# rmf (Ribosome modulation factor) in Pseudomonas aeruginosa [Q9HZF9]

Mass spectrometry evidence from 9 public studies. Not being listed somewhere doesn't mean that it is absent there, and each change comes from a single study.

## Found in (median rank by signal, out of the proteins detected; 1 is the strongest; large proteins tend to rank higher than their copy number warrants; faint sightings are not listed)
- cultured cells — no. 770 of 2800 (7 studies, 570 to 1300)
- cultured cells (Pseudomonas aeruginosa with Pseudomonas phage WCHPA-P1) — no. 980 of 3400 (1 study)

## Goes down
- Pseudomonas aeruginosa cultured in LB medium to early stationary phase | oxaborole-resistant mutant 11 vs wild type | 2.7-fold (n=4)
- Pseudomonas aeruginosa UCBPP-PA14 cells in MOPS minimal medium | nutrient-replete growth vs 48 h nitrogen starvation | 600-fold (n=4)

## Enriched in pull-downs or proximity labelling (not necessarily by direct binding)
- probe-labelled, biotin-enriched proteins from Pseudomonas aeruginosa PAO1 cells | heme probe IW39 vs DMSO, cells grown in minimal medium | 3.1-fold (n=4)